# rrp6, Exosome complex exonuclease rrp6 in Schizosaccharomyces pombe [Q10146]

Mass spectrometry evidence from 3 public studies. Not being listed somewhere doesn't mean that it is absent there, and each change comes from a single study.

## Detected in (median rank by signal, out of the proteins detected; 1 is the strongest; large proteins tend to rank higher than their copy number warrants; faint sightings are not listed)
• cultured cells  #1600 of 3000 (2 studies, 1300 to 1900)

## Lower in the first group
• thiamine (5 h, slp1 repression) vs 0 h — fission yeast p41-nmt1:slp1 cells grown in EMM — 1.6-fold (n=4)
• phosphate-free medium for 8 h vs before starvation — Schizosaccharomyces pombe whole-cell lysates — 1.3-fold
• phosphate-free medium for 12 h vs before starvation — Schizosaccharomyces pombe whole-cell lysates — 1.3-fold